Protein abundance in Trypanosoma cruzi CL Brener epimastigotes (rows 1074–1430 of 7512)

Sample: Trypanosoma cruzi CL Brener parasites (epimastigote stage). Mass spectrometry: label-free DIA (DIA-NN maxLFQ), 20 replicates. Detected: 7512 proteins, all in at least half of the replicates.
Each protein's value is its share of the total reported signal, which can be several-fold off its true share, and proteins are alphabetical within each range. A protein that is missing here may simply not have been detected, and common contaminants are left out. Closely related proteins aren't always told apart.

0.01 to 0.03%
Tc00.1047053404001.20 DUF7623 domain-containing protein
Tc00.1047053427789.20 Uncharacterized protein
Tc00.1047053429257.20 Fatty acid desaturase, putative
Tc00.1047053438313.9 Dispersed gene family protein 1 (DGF-1), putative
Tc00.1047053474341.9 Dynein heavy chain, putative
Tc00.1047053484311.10 Calpain-like cysteine peptidase, putative
Tc00.1047053503513.40 Proteasome regulatory non-ATPase subunit 6, putative
Tc00.1047053503637.10 Uncharacterized protein
Tc00.1047053503653.60 Cytochrome b-domain protein, putative
Tc00.1047053503679.10 Aspartate aminotransferase
Tc00.1047053503715.10 Splicing factor TSR1, putative
Tc00.1047053503847.80 PSP1 C-terminal domain-containing protein
Tc00.1047053503873.10 NADH-cytochrome b5 reductase
Tc00.1047053503887.40 Uncharacterized protein
Tc00.1047053503903.60 Uncharacterized protein
Tc00.1047053504087.20 Uncharacterized protein
Tc00.1047053504099.10 Retrotransposon hot spot (RHS) protein, putative
Tc00.1047053504109.90 Ubiquitin carboxyl-terminal hydrolase
Tc00.1047053504113.20 MYH7B protein, putative
Tc00.1047053504125.50 Mitochondrial carrier protein, putative
Tc00.1047053504137.100 GOLD domain-containing protein
Tc00.1047053504149.160 Phosphoinositide phospholipase C
Tc00.1047053504153.180 UDP-N-acetylglucosamine diphosphorylase
Tc00.1047053504157.110 Dynein axonemal intermediate chain 4
Tc00.1047053504181.40 Cell division control protein 2 homolog 1
Tc00.1047053504255.10 Ribosomal protein L30 ferredoxin-like fold domain-containing protein
Tc00.1047053504427.60 SNARE associated Golgi protein
Tc00.1047053504431.118 Uncharacterized protein
Tc00.1047053504703.20 Uncharacterized protein
Tc00.1047053504797.100 35 kDa cyclophilin, putative
Tc00.1047053504797.40 Thioredoxin
Tc00.1047053504835.20 3-methylcrotonyl-CoA carboxylase, putative
Tc00.1047053505939.89 5'-3' exonuclease XRNA, putative
Tc00.1047053506009.10 C3H1-type domain-containing protein
Tc00.1047053506113.60 Retrotransposon hot spot (RHS) protein, putative
Tc00.1047053506145.50 Chromatin modification-related protein EAF6
Tc00.1047053506151.30 Small GTP-binding protein Rab11, putative
Tc00.1047053506177.30 RING-type E3 ubiquitin transferase
Tc00.1047053506195.160 DUF1935 domain-containing protein
Tc00.1047053506211.40 Intraflagellar transport protein component, putative
Tc00.1047053506211.50 GDT1 family protein
Tc00.1047053506221.50 Coatomer subunit epsilon
Tc00.1047053506241.100 60S ribosomal protein L32, putative
Tc00.1047053506247.70 Nuclear pore complex protein (NUP155), putative
Tc00.1047053506289.80 Ras-related protein Rab
Tc00.1047053506297.150 40S ribosomal protein S5, putative
Tc00.1047053506297.80 Uncharacterized protein
Tc00.1047053506301.50 Succinyl-CoA:3-ketoacid-coenzyme A transferase
Tc00.1047053506321.300 EF-hand domain-containing family member C2
Tc00.1047053506321.310 ribose-phosphate diphosphokinase
Tc00.1047053506357.130 TOG domain-containing protein
Tc00.1047053506357.90 DNA-directed RNA polymerases II, putative
Tc00.1047053506389.50 Uncharacterized protein
Tc00.1047053506401.380 Leishmanolysin-like peptidase
Tc00.1047053506405.10 Phosphomannomutase-like protein, putative
Tc00.1047053506475.116 Glutaredoxin, putative
Tc00.1047053506489.30 GOLD domain-containing protein
Tc00.1047053506503.110 Plastid-encoded RNA polymerase subunit alpha
Tc00.1047053506529.410 Uncharacterized protein
Tc00.1047053506543.30 D-alanyl-glycyl endopeptidase-like protein
Tc00.1047053506553.20 Bromo domain-containing protein
Tc00.1047053506563.220 Calpain-like cysteine peptidase, putative
Tc00.1047053506567.120 RNA-editing substrate-binding complex 5 protein domain-containing protein
Tc00.1047053506579.110 Uncharacterized protein
Tc00.1047053506585.70 NADPH--hemoprotein reductase
Tc00.1047053506629.100 Uncharacterized protein
Tc00.1047053506691.14 ATP-dependent DEAD/H RNA helicase, putative
Tc00.1047053506733.70 Glycosyl transferase-like protein, putative
Tc00.1047053506777.110 GRIP domain-containing protein
Tc00.1047053506777.20 PUA domain-containing protein
Tc00.1047053506789.140 Phosphatidylinositol 4-phosphate 5-kinase
Tc00.1047053506831.50 Uncharacterized protein
Tc00.1047053506863.10 Alanine--tRNA ligase
Tc00.1047053506925.110 Uncharacterized protein
Tc00.1047053506929.30 Uncharacterized protein
Tc00.1047053506945.20 Phosphoglycerate kinase
Tc00.1047053506945.330 Tetratricopeptide repeat domain 39B
Tc00.1047053506959.20 Thioredoxin domain-containing protein
Tc00.1047053506989.210 U-box domain protein, putative
Tc00.1047053507011.150 Replication factor A protein 3
Tc00.1047053507023.220 Uncharacterized protein
Tc00.1047053507049.50 ABC transporter, putative
Tc00.1047053507053.100 Ubiquitin carboxyl-terminal hydrolase
Tc00.1047053507089.170 AB hydrolase-1 domain-containing protein
Tc00.1047053507099.50 Programmed cell death 6 protein-like, putative
Tc00.1047053507153.30 Dispersed gene family protein 1 (DGF-1), putative
Tc00.1047053507209.10 Sm protein B
Tc00.1047053507251.10 Uncharacterized protein
Tc00.1047053507519.150 adenine phosphoribosyltransferase
Tc00.1047053507541.40 non-specific serine/threonine protein kinase
Tc00.1047053507625.10 Retrotransposon hot spot (RHS) protein, putative
Tc00.1047053507657.20 Glutamamyl carboxypeptidase, putative
Tc00.1047053507723.130 Eukaryotic translation initiation factor 3 subunit 8, putative
Tc00.1047053507739.40 uracil phosphoribosyltransferase
Tc00.1047053507867.70 Prefoldin subunit, putative
Tc00.1047053507883.100 Malate dehydrogenase
Tc00.1047053507889.10 Transaldolase
Tc00.1047053507951.270 Letm1 RBD domain-containing protein
Tc00.1047053507993.190 protein-serine/threonine phosphatase
Tc00.1047053508153.610 Uncharacterized protein
Tc00.1047053508175.100 Uncharacterized protein
Tc00.1047053508207.180 Eukaryotic translation initiation factor 4E type 6
Tc00.1047053508257.180 Uncharacterized protein
Tc00.1047053508257.260 AP-1 complex subunit gamma
Tc00.1047053508277.320 EF-hand domain-containing protein
Tc00.1047053508277.370 DNA topoisomerase 2
Tc00.1047053508277.40 Divalent cation transporter
Tc00.1047053508299.30 Uncharacterized protein
Tc00.1047053508323.9 Farnesyl pyrophosphate synthase, putative
Tc00.1047053508325.160 Retrotransposon hot spot (RHS) protein, putative
Tc00.1047053508373.29 Orotidine 5'-phosphate decarboxylase
Tc00.1047053508383.10 DUF4139 domain-containing protein
Tc00.1047053508457.20 Heat shock protein 70 (Hsp70)
Tc00.1047053508465.10 cysteine desulfurase
Tc00.1047053508479.360 KIF-binding protein
Tc00.1047053508577.60 Uncharacterized protein
Tc00.1047053508589.30 Retrotransposon hot spot (RHS) protein, putative
Tc00.1047053508645.30 Dynein axonemal light chain 1
Tc00.1047053508665.14 ATP-dependent Clp protease subunit, heat shock protein 100 (HSP100), putative
Tc00.1047053508713.20 Uncharacterized protein
Tc00.1047053508717.36 Selenide, water dikinase
Tc00.1047053508737.80 Mannosyltransferase-like protein, putative
Tc00.1047053508739.60 Histone H4
Tc00.1047053508741.340 UDP-GlcNAc:polypeptide N-acetylglucosaminyltransferase
Tc00.1047053508799.170 methylcrotonoyl-CoA carboxylase
Tc00.1047053508799.190 RNA-binding protein
Tc00.1047053508815.110 Serine/threonine-protein phosphatase
Tc00.1047053508839.80 Amidase domain-containing protein
Tc00.1047053508863.10 Uncharacterized protein
Tc00.1047053508897.30 ABC transporter, putative
Tc00.1047053508951.40 glutaryl-CoA dehydrogenase (ETF)
Tc00.1047053508961.30 Trafficking protein particle complex subunit
Tc00.1047053509013.10 Calpain-like cysteine peptidase, putative
Tc00.1047053509013.19 Calpain-like cysteine peptidase, putative
Tc00.1047053509051.30 UDP-glucuronic acid decarboxylase 1
Tc00.1047053509059.30 Calcium-binding protein, putative
Tc00.1047053509069.20 ATP binding protein-like protein, putative
Tc00.1047053509157.80 Heat shock protein-like protein, putative
Tc00.1047053509163.80 Glycine cleavage system P protein
Tc00.1047053509231.10 Cytochrome P450, putative
Tc00.1047053509237.10 Mevalonate kinase
Tc00.1047053509253.30 EXPERA domain-containing protein
Tc00.1047053509563.30 Dynein assembly factor with WD repeat domains 1
Tc00.1047053509563.50 Uncharacterized protein
Tc00.1047053509575.20 Uncharacterized protein
Tc00.1047053509583.19 Dynein heavy chain, putative
Tc00.1047053509601.150 Cilia- and flagella-associated protein 53
Tc00.1047053509607.70 non-specific serine/threonine protein kinase
Tc00.1047053509611.80 Cation-transporting ATPase, putative
Tc00.1047053509647.13 Uncharacterized protein
Tc00.1047053509647.70 guanylate kinase
Tc00.1047053509669.160 Nodulin-like domain-containing protein
Tc00.1047053509671.110 Uncharacterized protein
Tc00.1047053509679.9 leucine--tRNA ligase
Tc00.1047053509809.39 P-type H+-ATPase, putative
Tc00.1047053509835.20 Translation initiation factor eIF2B subunit delta
Tc00.1047053509859.40 Cytosolic leucyl aminopeptidase, putative
Tc00.1047053509885.40 Succinate dehydrogenase subunit
Tc00.1047053509911.74 Uncharacterized protein
Tc00.1047053509937.160 J domain-containing protein
Tc00.1047053509965.250 Ubiquitin fusion degradation protein 2, putative
Tc00.1047053510039.40 Nitrilase, putative
Tc00.1047053510055.60 Methyltransferase
Tc00.1047053510105.230 Glyceraldehyde-3-phosphate dehydrogenase
Tc00.1047053510131.40 Haloacid dehalogenase-like hydrolase, putative
Tc00.1047053510149.80 ABC transporter, putative
Tc00.1047053510165.110 Retrotransposon hot spot (RHS) protein, putative
Tc00.1047053510257.100 Mitochondrial RNA binding complex 1 subunit
Tc00.1047053510303.310 Arginine N-methyltransferase, type III
Tc00.1047053510351.70 G domain-containing protein
Tc00.1047053510351.90 Dihydrolipoamide acetyltransferase component of pyruvate dehydrogenase complex
Tc00.1047053510357.140 Transmembrane protein
Tc00.1047053510421.210 JAB1/MPN/MOV34 metalloenzyme domain-containing protein
Tc00.1047053510431.10 Isopentenyl-diphosphate delta-isomerase, putative
Tc00.1047053510431.160 Nucleolar GTP-binding protein 1
Tc00.1047053510529.30 Uncharacterized protein
Tc00.1047053510611.79 DUF4139 domain-containing protein
Tc00.1047053510661.110 Present in the outer mitochondrial membrane proteome 7
Tc00.1047053510661.60 glycerol kinase
Tc00.1047053510719.10 Vacuolar protein sorting-associated protein-like, putative
Tc00.1047053510719.60 Biotin/lipoate protein ligase, putative
Tc00.1047053510729.220 C3H1-type domain-containing protein
Tc00.1047053510741.40 RRM domain-containing protein
Tc00.1047053510743.10 Ubiquitin-activating enzyme E1, putative
Tc00.1047053510743.100 Chaperone DnaJ protein, putative
Tc00.1047053510759.80 Uncharacterized protein
Tc00.1047053510801.10 Calpain-like cysteine peptidase, putative
Tc00.1047053510817.60 Lysine decarboxylase-like protein
Tc00.1047053510823.70 60S acidic ribosomal protein, putative
Tc00.1047053510877.120 NADPH-dependent FMN/FAD containing oxidoreductase, putative
Tc00.1047053510879.210 DM10 domain-containing protein
Tc00.1047053510889.170 Uncharacterized protein
Tc00.1047053510945.10 Ubiquitin carboxyl-terminal hydrolase
Tc00.1047053511025.100 Chaperone DnaJ protein, putative
Tc00.1047053511039.10 Kinetoplast DNA-associated protein, putative
Tc00.1047053511127.400 Serine/threonine-protein phosphatase
Tc00.1047053511151.50 FAD synthase
Tc00.1047053511151.90 Glycerol-3-phosphate dehydrogenase
Tc00.1047053511181.20 Thioredoxin domain-containing protein
Tc00.1047053511211.20 Coatomer subunit gamma
Tc00.1047053511217.140 Coatomer subunit delta
Tc00.1047053511239.70 PX domain-containing protein
Tc00.1047053511277.110 Citrate synthase
Tc00.1047053511277.170 ATP-dependent zinc metallopeptidase, putative
Tc00.1047053511277.240 V-type proton ATPase subunit C
Tc00.1047053511277.580 Peptidyl-prolyl cis-trans isomerase
Tc00.1047053511277.600 Amine oxidase domain-containing protein
Tc00.1047053511277.70 Elongation factor TU, putative
Tc00.1047053511285.30 Uncharacterized protein
Tc00.1047053511303.34 Macro domain-containing protein
Tc00.1047053511311.80 NAA35-like TPR repeats domain-containing protein
Tc00.1047053511395.30 Serine/threonine-protein phosphatase 2A activator
Tc00.1047053511409.10 LsmAD domain-containing protein
Tc00.1047053511421.60 Deoxyhypusine synthase, putative
Tc00.1047053511491.70 Transmembrane 9 superfamily member
Tc00.1047053511523.20 Paraflagellar rod component
Tc00.1047053511575.100 Protein transport protein SEC23
Tc00.1047053511585.20 RNA-editing ligase 1, mitochondrial
Tc00.1047053511635.40 very-long-chain (3R)-3-hydroxyacyl-CoA dehydratase
Tc00.1047053511661.50 Small ubiquitin protein, putative
Tc00.1047053511661.60 Uncharacterized protein
Tc00.1047053511727.140 phenylalanine--tRNA ligase
Tc00.1047053511731.60 glutamate--tRNA ligase
Tc00.1047053511761.10 UTP-monosaccharide-1-phosphate uridylyltransferase
Tc00.1047053511801.10 Uncharacterized protein
Tc00.1047053511807.284 Carnitine O-palmitoyltransferase II, putative
Tc00.1047053511809.120 N-acetyltransferase domain-containing protein
Tc00.1047053511809.130 40S ribosomal protein S15, putative
Tc00.1047053511821.120 Uncharacterized protein
Tc00.1047053511865.10 Flagellar attachment zone protein 1 conserved domain-containing protein
Tc00.1047053511869.9 Dynein heavy chain, putative
Tc00.1047053511911.130 phosphoglucomutase (alpha-D-glucose-1,6-bisphosphate-dependent)
Tc00.1047053511927.30 Uncharacterized protein

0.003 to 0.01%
Tc00.1047053503395.30 Uncharacterized protein
Tc00.1047053503505.10 60S acidic ribosomal protein P2, putative
Tc00.1047053503521.50 UTP--glucose-1-phosphate uridylyltransferase
Tc00.1047053503689.30 Flagellar protofilament ribbon protein, putative
Tc00.1047053503757.40 Casein kinase II subunit beta
Tc00.1047053503971.50 Trichohyalin-plectin-homology domain-containing protein
Tc00.1047053504009.70 Succinate dehydrogenase cytochrome B subunit
Tc00.1047053504071.60 Uncharacterized protein
Tc00.1047053504423.20 Electon transport protein SCO1/SCO2, putative
Tc00.1047053504431.100 Guanine deaminase
Tc00.1047053504741.180 Thioredoxin domain-containing protein
Tc00.1047053504883.40 Uncharacterized protein
Tc00.1047053505807.110 Alkylglycerone-phosphate synthase
Tc00.1047053506127.20 C3H1-type domain-containing protein
Tc00.1047053506163.30 Uncharacterized protein
Tc00.1047053506201.30 Serine/threonine-protein phosphatase
Tc00.1047053506249.20 Protein transport protein SEC23
Tc00.1047053506251.30 Rab-GAP TBC domain-containing protein
Tc00.1047053506263.30 D-isomer specific 2-hydroxyacid dehydrogenase-protein, putative
Tc00.1047053506297.290 Protein transport protein sec31, putative
Tc00.1047053506405.50 serine C-palmitoyltransferase
Tc00.1047053506407.80 IFT81 calponin homology domain-containing protein
Tc00.1047053506425.10 Serine carboxypeptidase S28, putative
Tc00.1047053506457.30 Hypoxanthine phosphoribosyltransferase
Tc00.1047053506465.14 Uncharacterized protein
Tc00.1047053506513.60 ADP-ribosylation factor, putative
Tc00.1047053506529.50 type I protein arginine methyltransferase
Tc00.1047053506559.380 Centrin, putative
Tc00.1047053506563.30 Coatomer subunit beta
Tc00.1047053506625.240 GRAM domain-containing protein
Tc00.1047053506637.20 Uncharacterized protein
Tc00.1047053506657.20 Uncharacterized protein
Tc00.1047053506657.40 ADP/ATP translocase, putative
Tc00.1047053506733.30 Uncharacterized protein
Tc00.1047053506739.170 Cytochrome b5 heme-binding domain-containing protein
Tc00.1047053506755.160 AAA ATPase, putative
Tc00.1047053506773.120 mRNA (guanine-N(7))-methyltransferase
Tc00.1047053506943.160 Eukaryotic translation initiation factor 3 subunit 7-like protein, putative
Tc00.1047053506947.20 DUF4110 domain-containing protein
Tc00.1047053506989.309 Uncharacterized protein
Tc00.1047053507019.40 histidine--tRNA ligase
Tc00.1047053507063.20 Translation initiation factor, putative
Tc00.1047053507081.110 Aminopeptidase P1, putative
Tc00.1047053507629.30 Uncharacterized protein
Tc00.1047053507765.110 EF-hand domain-containing protein
Tc00.1047053507795.10 Membrane associated protein, putative
Tc00.1047053507809.110 Uncharacterized protein
Tc00.1047053507873.20 Cell differentiation protein, putative
Tc00.1047053508027.110 Pyroglutamyl-peptidase I (PGP), putative
Tc00.1047053508065.40 BAP29/BAP31 transmembrane domain-containing protein
Tc00.1047053508141.40 ATP-dependent RNA helicase, putative
Tc00.1047053508173.160 Thioredoxin domain-containing protein
Tc00.1047053508195.10 Hexosyltransferase
Tc00.1047053508277.100 Phosphodiesterase
Tc00.1047053508297.50 Short chain dehydrogenase, putative
Tc00.1047053508369.50 Acetyl-CoA carboxylase, putative
Tc00.1047053508387.160 Phosphatidylinositol 4-phosphate 5-kinase
Tc00.1047053508413.44 60S ribosomal protein L12, putative
Tc00.1047053508461.400 Nucleoside diphosphate kinase, putative
Tc00.1047053508501.250 Thymidylate kinase-like domain-containing protein
Tc00.1047053508533.10 DUF7623 domain-containing protein
Tc00.1047053508567.70 Peptidyl-prolyl cis-trans isomerase
Tc00.1047053508667.49 Small nuclear ribonucleoprotein Sm D2
Tc00.1047053508699.40 Eukaryotic translation initiation factor 3 subunit E
Tc00.1047053508723.70 Cilia- and flagella-associated protein 206
Tc00.1047053508737.150 Mitochondrial carrier protein, putative
Tc00.1047053508737.30 Kinetoplast polyadenylation/uridylation factor 1
Tc00.1047053508781.110 2-oxoisovalerate dehydrogenase subunit alpha
Tc00.1047053508785.10 Metaxin glutathione S-transferase domain-containing protein
Tc00.1047053508815.140 Protein transport protein sec13, putative
Tc00.1047053508839.70 LSM domain-containing protein
Tc00.1047053508865.30 Immunodominant antigen, putative
Tc00.1047053508879.30 Dynein heavy chain, putative
Tc00.1047053509069.30 Tubulin-specific chaperone A
Tc00.1047053509073.20 Uncharacterized protein
Tc00.1047053509317.80 Transmembrane protein
Tc00.1047053509399.20 Metacaspase, putative
Tc00.1047053509461.10 Actin interacting protein-like protein, putative
Tc00.1047053509561.20 Flagellum-adhesion glycoprotein, putative
Tc00.1047053509569.44 Archaic translocase of outer membrane 12 kDa subunit
Tc00.1047053509837.10 Uncharacterized protein
Tc00.1047053509895.10 Mitochondrial RNA binding complex 1 subunit
Tc00.1047053509937.50 Uncharacterized protein
Tc00.1047053509967.40 YbaK/aminoacyl-tRNA synthetase-associated domain-containing protein
Tc00.1047053510007.70 ATP-dependent zinc metallopeptidase, putative
Tc00.1047053510075.50 SAC3/GANP/THP3 conserved domain-containing protein
Tc00.1047053510095.20 Trans-sialidase, putative
Tc00.1047053510125.10 Pumilio/PUF RNA binding protein 6, putative
Tc00.1047053510187.290 RNA helicase
Tc00.1047053510257.60 3-ketoacyl-CoA reductase
Tc00.1047053510293.20 Cytosolic factor SEC14, putative
Tc00.1047053510329.130 UDP-glucose:glycoprotein glucosyltransferase
Tc00.1047053510335.10 Tetratricopeptide repeat
Tc00.1047053510429.30 Uncharacterized protein
Tc00.1047053510533.130 Uncharacterized protein
Tc00.1047053510647.30 Tryptophan--tRNA ligase, cytoplasmic
Tc00.1047053510649.24 Membrane associated protein, putative
Tc00.1047053510679.40 Uncharacterized protein
Tc00.1047053510719.90 EFHB C-terminal EF-hand domain-containing protein
Tc00.1047053510731.20 Uncharacterized protein
Tc00.1047053510761.44 Cyclophilin-like protein, putative
Tc00.1047053510761.60 non-specific serine/threonine protein kinase
Tc00.1047053510777.20 aspartate--tRNA ligase
Tc00.1047053511003.30 RNA helicase
Tc00.1047053511277.460 ATP12 chaperone protein
Tc00.1047053511285.40 Uncharacterized protein
Tc00.1047053511287.140 J domain-containing protein
Tc00.1047053511323.40 Histone H2A
Tc00.1047053511329.10 Calpain-like cysteine peptidase, putative
Tc00.1047053511421.100 Enkurin domain-containing protein
Tc00.1047053511431.20 Uncharacterized protein
Tc00.1047053511445.20 Radial spoke protein 3, putative
Tc00.1047053511469.30 Coatomer subunit zeta
Tc00.1047053511517.120 Uncharacterized protein
Tc00.1047053511519.18 Translation machinery associated TMA7
Tc00.1047053511523.100 Aldehyde dehydrogenase, putative
Tc00.1047053511557.70 AAA+ ATPase domain-containing protein
Tc00.1047053511621.120 Ras-related protein Rab-14
Tc00.1047053511627.120 Aldo/keto reductase, putative
Tc00.1047053511725.180 Dynein, putative
Tc00.1047053511727.160 RRM domain-containing protein
Tc00.1047053511871.110 RRM domain-containing protein
Tc00.1047053511871.30 Fe2OG dioxygenase domain-containing protein
Tc00.1047053511899.40 2-amino-3-ketobutyrate coenzyme A ligase, mitochondrial